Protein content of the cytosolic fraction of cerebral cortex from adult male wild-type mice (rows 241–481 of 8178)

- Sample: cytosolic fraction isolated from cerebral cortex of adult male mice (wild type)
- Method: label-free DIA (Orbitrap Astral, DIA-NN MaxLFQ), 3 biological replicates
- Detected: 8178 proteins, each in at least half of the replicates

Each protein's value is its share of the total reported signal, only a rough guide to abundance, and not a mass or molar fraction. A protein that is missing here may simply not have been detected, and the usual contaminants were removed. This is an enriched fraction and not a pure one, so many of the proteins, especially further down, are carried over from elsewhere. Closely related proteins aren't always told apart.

241. Atp2b2 (Plasma membrane calcium-transporting ATPase 2) | 0.05%, annotated in: cell membrane and apical cell membrane
242. Taldo1 (Transaldolase) | 0.049%, annotated in: nucleus and cytoplasm
243. Cnrip1 (CB1 cannabinoid receptor-interacting protein 1) | 0.049%
244. Rps4x (Small ribosomal subunit protein eS4) | 0.049%, annotated in: cytoplasm and nucleus
245. Add1 (Alpha-adducin) | 0.049%, annotated in: cytoplasm and cytoskeleton
246. Prkar2b (cAMP-dependent protein kinase type II-beta regulatory subunit) | 0.049%, annotated in: cytoplasm and cell membrane
247. Actr1a (Alpha-centractin) | 0.048%, annotated in: cytoplasm and cytoskeleton
248. Glo1 (Lactoylglutathione lyase) | 0.048%
249. Dnm1l (Dynamin-1-like protein) | 0.048%, annotated in: cytoplasm and cytosol
250. Cs (Citrate synthase, mitochondrial) | 0.048%, annotated in: mitochondrion
251. Usp5 (Ubiquitin carboxyl-terminal hydrolase 5) | 0.047%, annotated in: cytoplasm and stress granule
252. Hspd1 (60 kDa heat shock protein, mitochondrial) | 0.047%, annotated in: mitochondrion
253. Mtpn (Myotrophin) | 0.047%, annotated in: cytoplasm and nucleus
254. Atp6v1c1 (V-type proton ATPase subunit C 1) | 0.047%, annotated in: cytoplasmic vesicle and secretory vesicle
255. Cand1 (Cullin-associated NEDD8-dissociated protein 1) | 0.047%, annotated in: cytoplasm and nucleus
256. Apoe (Apolipoprotein E) | 0.047%, annotated in: secreted and extracellular space
257. Rpl27a (Large ribosomal subunit protein uL15) | 0.047%, annotated in: cytoplasm
258. Dbn1 (Drebrin) | 0.047%, annotated in: cytoplasm and cell projection
259. Pitpna (Phosphatidylinositol transfer protein alpha isoform) | 0.046%, annotated in: cytoplasm and nucleus
260. Hpcal4 (Hippocalcin-like protein 4) | 0.046%
261. Cap2 (Adenylyl cyclase-associated protein 2) | 0.046%, annotated in: cell membrane
262. Rps8 (Small ribosomal subunit protein eS8) | 0.046%, annotated in: cytoplasm and membrane
263. Usp14 (Ubiquitin carboxyl-terminal hydrolase 14) | 0.046%, annotated in: cytoplasm and cell membrane
264. Actr2 (Actin-related protein 2) | 0.046%, annotated in: cytoplasm and cytoskeleton
265. Septin7 (Septin-7) | 0.046%, annotated in: cytoplasm and chromosome
266. Gmfb (Glia maturation factor beta) | 0.045%
267. Gpm6b (Neuronal membrane glycoprotein M6-b) | 0.045%, annotated in: membrane and cell membrane
268. Dynll1 (Dynein light chain 1, cytoplasmic) | 0.045%, annotated in: cytoplasm and cytoskeleton
269. Cbr3 (Carbonyl reductase [NADPH] 3) | 0.045%, annotated in: cytoplasm
270. Rps15a (Small ribosomal subunit protein uS8) | 0.045%, annotated in: cytoplasm and nucleus
271. Ncl (Nucleolin) | 0.045%, annotated in: nucleus and nucleolus
272. Actr3 (Actin-related protein 3) | 0.045%, annotated in: cytoplasm and cytoskeleton
273. Mapre3 (Microtubule-associated protein RP/EB family member 3) | 0.045%, annotated in: cytoplasm and cytoskeleton
274. Anxa5 (Annexin A5) | 0.045%
275. Rab11b (Ras-related protein Rab-11B) | 0.044%, annotated in: recycling endosome membrane and cytoplasmic vesicle
276. Psma6 (Proteasome subunit alpha type-6) | 0.044%, annotated in: cytoplasm and nucleus
277. Akr1b1 (Aldo-keto reductase family 1 member B1) | 0.044%, annotated in: cytoplasm
278. Pdxp (Chronophin) | 0.044%, annotated in: cytoplasm and cytosol
279. Ola1 (Obg-like ATPase 1) | 0.044%, annotated in: cytoplasm and nucleus
280. Eloc (Elongin-C) | 0.044%, annotated in: nucleus
281. Ap2s1 (AP-2 complex subunit sigma) | 0.044%, annotated in: cell membrane and membrane
282. Ppm1e (Protein phosphatase 1E) | 0.044%, annotated in: nucleus and cytoplasm
283. Eif4g1 (Eukaryotic translation initiation factor 4 gamma 1) | 0.044%, annotated in: cytoplasm and nucleus
284. Rpl8 (Large ribosomal subunit protein uL2) | 0.044%, annotated in: cytoplasm
285. Actr1b (Beta-centractin) | 0.044%, annotated in: cytoplasm and cytoskeleton
286. Rps24 (Small ribosomal subunit protein eS24) | 0.043%, annotated in: cytoplasm and nucleus
287. Ppp3r1 (Calcineurin subunit B type 1) | 0.043%, annotated in: cytoplasm and cytosol
288. Amph (Amphiphysin) | 0.043%, annotated in: cytoplasmic vesicle and secretory vesicle
289. Ube2d2 (Ubiquitin-conjugating enzyme E2 D2) | 0.043%
290. Map1b (Microtubule-associated protein 1B) | 0.043%, annotated in: cytoplasm and cytoskeleton
291. Cse1l (Exportin-2) | 0.043%, annotated in: cytoplasm and nucleus
292. Rab14 (Ras-related protein Rab-14) | 0.043%, annotated in: recycling endosome and early endosome membrane
293. Rab3d (Ras-related protein Rab-3D) | 0.043%, annotated in: cell membrane
294. Lsamp (Limbic system-associated membrane protein) | 0.043%, annotated in: cell membrane
295. Prkaca (cAMP-dependent protein kinase catalytic subunit alpha) | 0.043%, annotated in: cytoplasm and cell membrane
296. Psma1 (Proteasome subunit alpha type-1) | 0.042%, annotated in: cytoplasm and nucleus
297. Pdha1 (Pyruvate dehydrogenase E1 component subunit alpha, somatic form, mitochondrial) | 0.042%, annotated in: mitochondrion
298. Rpl6 (Large ribosomal subunit protein eL6) | 0.042%, annotated in: cytoplasm and cytosol
299. Arpc2 (Actin-related protein 2/3 complex subunit 2) | 0.042%, annotated in: cytoplasm and cytoskeleton
300. Rps9 (Small ribosomal subunit protein uS4) | 0.042%, annotated in: cytoplasm and nucleus
301. Ap1b1 (AP-1 complex subunit beta-1) | 0.042%, annotated in: cytoplasmic vesicle and clathrin-coated vesicle membrane
302. Fbxo42 (F-box only protein 42) | 0.042%
303. Rps3 (Small ribosomal subunit protein uS3) | 0.042%, annotated in: cytoplasm and nucleus
304. Fabp5 (Fatty acid-binding protein 5) | 0.042%, annotated in: cytoplasm and nucleus
305. Hspa12a (Heat shock 70 kDa protein 12A) | 0.041%, annotated in: cytoplasm and nucleus
306. Ncan (Neurocan core protein) | 0.041%, annotated in: secreted
307. Vdac2 (Non-selective voltage-gated ion channel VDAC2) | 0.041%, annotated in: mitochondrion and membrane
308. Rps13 (Small ribosomal subunit protein uS15) | 0.041%, annotated in: cytoplasm and nucleus
309. Rpl12 (Large ribosomal subunit protein uL11) | 0.041%, annotated in: cytoplasm
310. Srp54 (Signal recognition particle subunit SRP54) | 0.041%, annotated in: nucleus and cytoplasm
311. Nptn (Neuroplastin) | 0.041%, annotated in: cell membrane and postsynaptic density
312. Rps15 (Small ribosomal subunit protein uS19) | 0.041%, annotated in: cytoplasm
313. Rab1a (Ras-related protein Rab-1A) | 0.041%, annotated in: Golgi and endoplasmic reticulum
314. Hprt1 (Hypoxanthine-guanine phosphoribosyltransferase) | 0.041%, annotated in: cytoplasm
315. Pcbp2 (Poly(rC)-binding protein 2) | 0.04%, annotated in: nucleus and cytoplasm
316. Ahsa1 (Activator of 90 kDa heat shock protein ATPase homolog 1) | 0.04%, annotated in: cytoplasm and cytosol
317. Srsf2 (Serine/arginine-rich splicing factor 2) | 0.04%, annotated in: nucleus and nucleoplasm
318. Slc17a7 (Vesicular glutamate transporter 1) | 0.039%, annotated in: cytoplasmic vesicle and secretory vesicle
319. Nfasc (Neurofascin) | 0.039%, annotated in: cell membrane
320. Rps6 (Small ribosomal subunit protein eS6) | 0.039%, annotated in: cytoplasm and nucleus
321. Nap1l1 (Nucleosome assembly protein 1-like 1) | 0.039%, annotated in: nucleus and cytoplasm
322. Nefm (Neurofilament medium polypeptide) | 0.039%, annotated in: cytoplasm and cytoskeleton
323. Psmb5 (Proteasome subunit beta type-5) | 0.039%, annotated in: cytoplasm and nucleus
324. Calr (Calreticulin) | 0.039%, annotated in: endoplasmic reticulum and cytoplasm
325. Impa1 (Inositol monophosphatase 1) | 0.039%, annotated in: cytoplasm
326. Cbr1 (Carbonyl reductase [NADPH] 1) | 0.039%, annotated in: cytoplasm
327. Npepps (Puromycin-sensitive aminopeptidase) | 0.038%, annotated in: cytoplasm and cytosol
328. Mocs3 (Adenylyltransferase and sulfurtransferase MOCS3) | 0.038%, annotated in: cytoplasm and cytosol
329. Rps18 (Small ribosomal subunit protein uS13) | 0.038%, annotated in: cytoplasm
330. Slc25a5 (ADP/ATP translocase 2) | 0.038%, annotated in: mitochondrion and membrane
331. Hdhd2 (Haloacid dehalogenase-like hydrolase domain-containing protein 2) | 0.038%
332. Ube2l3 (Ubiquitin-conjugating enzyme E2 L3) | 0.038%, annotated in: nucleus and cytoplasm
333. Psd3 (PH and SEC7 domain-containing protein 3) | 0.038%, annotated in: cell membrane and cell projection
334. Psma5 (Proteasome subunit alpha type-5) | 0.038%, annotated in: cytoplasm and nucleus
335. Nckap1 (Nck-associated protein 1) | 0.038%, annotated in: cell membrane and cell projection
336. Npm1 (Nucleophosmin) | 0.037%, annotated in: nucleus and nucleolus
337. Anxa6 (Annexin A6) | 0.037%, annotated in: cytoplasm and melanosome
338. Rpl10a (Large ribosomal subunit protein uL1) | 0.037%, annotated in: cytoplasm
339. Pgm2l1 (Glucose 1,6-bisphosphate synthase) | 0.037%, annotated in: cytoplasm and cytosol
340. Rps2 (Small ribosomal subunit protein uS5) | 0.037%, annotated in: cytoplasm and nucleus
341. Dlat (Dihydrolipoyllysine-residue acetyltransferase component of pyruvate dehydrogenase complex, mitochondrial) | 0.037%, annotated in: mitochondrion
342. Prps2 (Ribose-phosphate pyrophosphokinase 2) | 0.037%
343. Cotl1 (Coactosin-like protein) | 0.037%, annotated in: cytoplasm and cytoskeleton
344. Prkacb (cAMP-dependent protein kinase catalytic subunit beta) | 0.037%, annotated in: cytoplasm and cell membrane
345. Septin5 (Septin-5) | 0.037%, annotated in: cytoplasm and cytoskeleton
346. Rpl11 (Large ribosomal subunit protein uL5) | 0.037%, annotated in: nucleus and nucleolus
347. Rps25 (Small ribosomal subunit protein eS25) | 0.037%, annotated in: cytoplasm
348. Hspa5 (Endoplasmic reticulum chaperone BiP) | 0.037%, annotated in: endoplasmic reticulum and melanosome
349. Rab7a (Ras-related protein Rab-7a) | 0.037%, annotated in: cytoplasmic vesicle and phagosome membrane
350. Camk4 (Calcium/calmodulin-dependent protein kinase type IV) | 0.037%, annotated in: cytoplasm and nucleus
351. Commd7 (COMM domain-containing protein 7) | 0.036%, annotated in: cytoplasmic vesicle
352. Rtn4 (Reticulon-4) | 0.036%, annotated in: endoplasmic reticulum and cell membrane
353. Rack1 (Small ribosomal subunit protein RACK1) | 0.036%, annotated in: cell membrane and cytoplasm
354. Scamp5 (Secretory carrier-associated membrane protein 5) | 0.036%, annotated in: cell membrane and Golgi
355. Pabpc1 (Polyadenylate-binding protein 1) | 0.036%, annotated in: cytoplasm and stress granule
356. Eif5a (Eukaryotic translation initiation factor 5A-1) | 0.036%, annotated in: cytoplasm and nucleus
357. Rpl23a (Large ribosomal subunit protein uL23) | 0.036%, annotated in: cytoplasm and nucleus
358. Atxn2l (Ataxin-2-like protein) | 0.036%, annotated in: membrane and cytoplasm
359. Gpd1l (Glycerol-3-phosphate dehydrogenase 1-like protein) | 0.036%, annotated in: cytoplasm
360. Cops2 (COP9 signalosome complex subunit 2) | 0.036%, annotated in: cytoplasm and nucleus
361. S100b (Protein S100-B) | 0.036%, annotated in: cytoplasm and nucleus
362. Rpl31 (Large ribosomal subunit protein eL31) | 0.036%, annotated in: cytoplasm
363. Efhd2 (EF-hand domain-containing protein D2) | 0.036%, annotated in: membrane raft
364. Atp2b1 (Plasma membrane calcium-transporting ATPase 1) | 0.036%, annotated in: cell membrane and basolateral cell membrane
365. Psma2 (Proteasome subunit alpha type-2) | 0.036%, annotated in: cytoplasm and nucleus
366. Serpina1e (Alpha-1-antitrypsin 1-5) | 0.036%, annotated in: secreted
367. Arpc1a (Actin-related protein 2/3 complex subunit 1A) | 0.036%, annotated in: cytoplasm and cytoskeleton
368. Psma7 (Proteasome subunit alpha type-7) | 0.036%, annotated in: cytoplasm and nucleus
369. Rpl18 (Large ribosomal subunit protein eL18) | 0.036%, annotated in: cytoplasm and cytosol
370. Rpl35a (Large ribosomal subunit protein eL33) | 0.035%, annotated in: cytoplasm
371. Atp5po (ATP synthase peripheral stalk subunit OSCP, mitochondrial) | 0.035%, annotated in: mitochondrion
372. Slc6a1 (Sodium- and chloride-dependent GABA transporter 1) | 0.035%, annotated in: cell membrane and presynapse
373. Nefl (Neurofilament light polypeptide) | 0.035%, annotated in: cell projection and axon
374. Enoph1 (Enolase-phosphatase E1) | 0.035%, annotated in: cytoplasm and nucleus
375. Scamp1 (Secretory carrier-associated membrane protein 1) | 0.035%, annotated in: Golgi and recycling endosome membrane
376. Rplp0 (Large ribosomal subunit protein uL10) | 0.035%, annotated in: nucleus and cytoplasm
377. Pak1 (Serine/threonine-protein kinase PAK 1) | 0.035%, annotated in: cytoplasm and cell junction
378. Rps3a (Small ribosomal subunit protein eS1) | 0.035%, annotated in: cytoplasm and nucleus
379. Atp6v0d1 (V-type proton ATPase subunit d 1) | 0.035%, annotated in: membrane and lysosome
380. Dpysl3 (Dihydropyrimidinase-related protein 3) | 0.035%, annotated in: cytoplasm and cell projection
381. Atp2a2 (Sarcoplasmic/endoplasmic reticulum calcium ATPase 2) | 0.035%, annotated in: endoplasmic reticulum and sarcoplasmic reticulum membrane
382. Sptbn2 | 0.035%
383. Pea15 (Astrocytic phosphoprotein PEA-15) | 0.035%, annotated in: cytoplasm
384. Phf24 (PHD finger protein 24) | 0.035%
385. Psmb2 (Proteasome subunit beta type-2) | 0.035%, annotated in: cytoplasm and nucleus
386. Ppp2r2a (Serine/threonine-protein phosphatase 2A 55 kDa regulatory subunit B alpha isoform) | 0.034%
387. Rab2a (Ras-related protein Rab-2A) | 0.034%, annotated in: endoplasmic reticulum and melanosome
388. Abat (4-aminobutyrate aminotransferase, mitochondrial) | 0.034%, annotated in: mitochondrion
389. Nudt3 (Diphosphoinositol polyphosphate phosphohydrolase 1) | 0.034%, annotated in: cytoplasm and nucleus
390. Sirpa (Tyrosine-protein phosphatase non-receptor type substrate 1) | 0.034%, annotated in: membrane
391. Rpl3 (Large ribosomal subunit protein uL3) | 0.034%, annotated in: nucleus and nucleolus
392. Cct8 (T-complex protein 1 subunit theta) | 0.034%, annotated in: cytoplasm and cytoskeleton
393. Tagln3 (Transgelin-3) | 0.034%
394. Rpap3 (RNA polymerase II-associated protein 3) | 0.034%
395. Atp6v1d (V-type proton ATPase subunit D) | 0.034%, annotated in: membrane and cytoplasmic vesicle
396. Dpp9 (Dipeptidyl peptidase 9) | 0.034%, annotated in: cytoplasm and cytosol
397. Gap43 (Neuromodulin) | 0.033%, annotated in: cell membrane and cell projection
398. Hspa4l (Heat shock 70 kDa protein 4L) | 0.033%, annotated in: cytoplasm and nucleus
399. Dync1h1 (Cytoplasmic dynein 1 heavy chain 1) | 0.033%, annotated in: cytoplasm and cytoskeleton
400. Sars1 (Serine--tRNA ligase, cytoplasmic) | 0.033%, annotated in: cytoplasm and nucleus
401. Pcmt1 (Protein-L-isoaspartate(D-aspartate) O-methyltransferase) | 0.033%, annotated in: cytoplasm and cytosol
402. Bag6 (Large proline-rich protein BAG6) | 0.033%, annotated in: cytoplasm and cytosol
403. Pcbp1 (Poly(rC)-binding protein 1) | 0.033%, annotated in: nucleus and cytoplasm
404. Rpl21 (Large ribosomal subunit protein eL21) | 0.033%, annotated in: cytoplasm and cytosol
405. Atp1b2 (Sodium/potassium-transporting ATPase subunit beta-2) | 0.033%, annotated in: cell membrane
406. Sv2b (Synaptic vesicle glycoprotein 2B) | 0.033%, annotated in: cytoplasmic vesicle and secretory vesicle
407. Cct6a (T-complex protein 1 subunit zeta) | 0.033%, annotated in: cytoplasm
408. Cct4 (T-complex protein 1 subunit delta) | 0.033%, annotated in: cytoplasm and melanosome
409. Diras2 (GTP-binding protein Di-Ras2) | 0.032%, annotated in: cell membrane
410. Sh3bgrl3 (SH3 domain-binding glutamic acid-rich-like protein 3) | 0.032%, annotated in: cytoplasm and cytosol
411. Dnaja1 (DnaJ homolog subfamily A member 1) | 0.032%, annotated in: membrane and cytoplasm
412. Add2 (Beta-adducin) | 0.032%, annotated in: cytoplasm and cytoskeleton
413. Cadps (Calcium-dependent secretion activator 1) | 0.032%, annotated in: synapse and cytoplasmic vesicle
414. Rpl28 (Large ribosomal subunit protein eL28) | 0.032%, annotated in: cytoplasm
415. Capzb (F-actin-capping protein subunit beta) | 0.032%, annotated in: cytoplasm and cytoskeleton
416. Stmn1 (Stathmin) | 0.032%, annotated in: cytoplasm and cytoskeleton
417. Ptpa (Serine/threonine-protein phosphatase 2A activator) | 0.032%, annotated in: cytoplasm and nucleus
418. Ppa1 (Inorganic pyrophosphatase) | 0.032%, annotated in: cytoplasm
419. Cpne6 (Copine-6) | 0.032%, annotated in: cytoplasm and cell membrane
420. Purb (Transcriptional regulator protein Pur-beta) | 0.031%, annotated in: nucleus
421. Pde1b (Dual specificity calcium/calmodulin-dependent 3',5'-cyclic nucleotide phosphodiesterase 1B) | 0.031%, annotated in: cytoplasm and cytosol
422. Psmd2 (26S proteasome non-ATPase regulatory subunit 2) | 0.031%
423. Ppid (Peptidyl-prolyl cis-trans isomerase D) | 0.031%, annotated in: cytoplasm and nucleus
424. Psmb6 (Proteasome subunit beta type-6) | 0.031%, annotated in: cytoplasm and nucleus
425. Fus (RNA-binding protein FUS) | 0.031%, annotated in: nucleus
426. Map1lc3b (Microtubule-associated protein 1 light chain 3 beta) | 0.031%, annotated in: cytoplasmic vesicle and autophagosome membrane
427. Slc12a5 (Solute carrier family 12 member 5) | 0.031%, annotated in: cell membrane and cell projection
428. Myh10 (Myosin-10) | 0.031%, annotated in: cell projection and lamellipodium
429. Nrgn (Neurogranin) | 0.031%, annotated in: cytoplasm and synapse
430. Dusp3 (Dual specificity protein phosphatase 3) | 0.031%, annotated in: nucleus and cytoplasm
431. Rpl5 (Large ribosomal subunit protein uL18) | 0.031%, annotated in: cytoplasm and nucleus
432. Rps23 (Small ribosomal subunit protein uS12) | 0.031%, annotated in: cytoplasm and cytosol
433. Cmpk1 (UMP-CMP kinase) | 0.031%, annotated in: nucleus and cytoplasm
434. Phgdh (D-3-phosphoglycerate dehydrogenase) | 0.031%
435. Ppp4r3a (Serine/threonine-protein phosphatase 4 regulatory subunit 3A) | 0.031%, annotated in: cytoplasm and cytoskeleton
436. Pafah1b1 (Platelet-activating factor acetylhydrolase IB subunit beta) | 0.031%, annotated in: cytoplasm and cytoskeleton
437. Ahcyl1 (S-adenosylhomocysteine hydrolase-like protein 1) | 0.03%, annotated in: endoplasmic reticulum and cytoplasm
438. Vdac3 (Non-selective voltage-gated ion channel VDAC3) | 0.03%, annotated in: mitochondrion and membrane
439. Rplp1 (Large ribosomal subunit protein P1) | 0.03%
440. Ppp1cc (Serine/threonine-protein phosphatase PP1-gamma catalytic subunit) | 0.03%, annotated in: cytoplasm and nucleus
441. Rps14 (Small ribosomal subunit protein uS11) | 0.03%, annotated in: cytoplasm and nucleus
442. Rpl27 (Large ribosomal subunit protein eL27) | 0.03%, annotated in: cytoplasm and cytosol
443. Ppp3cb (Serine/threonine-protein phosphatase 2B catalytic subunit beta isoform) | 0.03%, annotated in: cytoplasm
444. Sugt1 (Protein SGT1 homolog) | 0.03%, annotated in: cytoplasm and nucleus
445. Wars1 (Tryptophan--tRNA ligase, cytoplasmic) | 0.03%, annotated in: cytoplasm
446. Ntm (Neurotrimin) | 0.03%, annotated in: cell membrane
447. Glg1 (Golgi apparatus protein 1) | 0.03%, annotated in: cell membrane and Golgi
448. Dld (Dihydrolipoyl dehydrogenase, mitochondrial) | 0.03%, annotated in: mitochondrion and nucleus
449. Psmb1 (Proteasome subunit beta type-1) | 0.03%, annotated in: cytoplasm and nucleus
450. Rpl23 (Large ribosomal subunit protein uL14) | 0.03%, annotated in: cytoplasm
451. Adh5 (Alcohol dehydrogenase class-3) | 0.03%, annotated in: cytoplasm
452. Mars1 (Methionine--tRNA ligase, cytoplasmic) | 0.03%, annotated in: cytoplasm and cytosol
453. Kpnb1 (Importin subunit beta-1) | 0.029%, annotated in: cytoplasm and nucleus
454. Asrgl1 (Isoaspartyl peptidase/L-asparaginase) | 0.029%, annotated in: cytoplasm
455. Cycs (Cytochrome c, somatic) | 0.029%, annotated in: mitochondrion
456. Eef1b (Elongation factor 1-beta) | 0.029%
457. Cfl2 (Cofilin-2) | 0.029%, annotated in: nucleus and cytoplasm
458. Blmh (Bleomycin hydrolase) | 0.029%, annotated in: cytoplasm and cytoplasmic granule
459. Septin6 (Septin-6) | 0.029%, annotated in: cytoplasm and cytoskeleton
460. Slc12a6 (Solute carrier family 12 member 6) | 0.029%, annotated in: cell membrane and basolateral cell membrane
461. Uqcrc2 (Cytochrome b-c1 complex subunit 2, mitochondrial) | 0.029%, annotated in: mitochondrion
462. Septin11 (Septin-11) | 0.029%, annotated in: cytoplasm and cytoskeleton
463. Tpm3 (Tropomyosin alpha-3 chain) | 0.029%, annotated in: cytoplasm and cytoskeleton
464. Naca | 0.029%
465. Pdia3 (Protein disulfide-isomerase A3) | 0.029%, annotated in: endoplasmic reticulum and melanosome
466. Nmd3 (60S ribosomal export protein NMD3) | 0.029%, annotated in: cytoplasm and nucleus
467. Gltp (Glycolipid transfer protein) | 0.029%, annotated in: cytoplasm
468. Cyfip2 (Cytoplasmic FMR1-interacting protein 2) | 0.029%, annotated in: cytoplasm and nucleus
469. Arpc3 (Actin-related protein 2/3 complex subunit 3) | 0.029%, annotated in: cytoplasm and cytoskeleton
470. Gsta4 (Glutathione S-transferase A4) | 0.029%, annotated in: cytoplasm
471. Tpm1 (Tropomyosin alpha-1 chain) | 0.029%, annotated in: cytoplasm and cytoskeleton
472. Rps19 (Small ribosomal subunit protein eS19) | 0.029%, annotated in: cytoplasm and nucleus
473. Stx1a (Syntaxin-1A) | 0.029%, annotated in: cytoplasmic vesicle and secretory vesicle
474. Fry (Protein furry homolog) | 0.029%, annotated in: cytoplasm and cytoskeleton
475. Gnb4 (Guanine nucleotide-binding protein subunit beta-4) | 0.028%
476. Fasn (Fatty acid synthase) | 0.028%, annotated in: cytoplasm and melanosome
477. Lgalsl (Galectin-related protein) | 0.028%
478. Marcks (Myristoylated alanine-rich C-kinase substrate) | 0.028%, annotated in: cell membrane and cytoplasm
479. Rps26 (Small ribosomal subunit protein eS26) | 0.028%, annotated in: cytoplasm and cytosol
480. Acp1 (Low molecular weight phosphotyrosine protein phosphatase) | 0.028%, annotated in: cytoplasm
481. Sumo2 (Small ubiquitin-related modifier 2) | 0.028%, annotated in: nucleus and pml body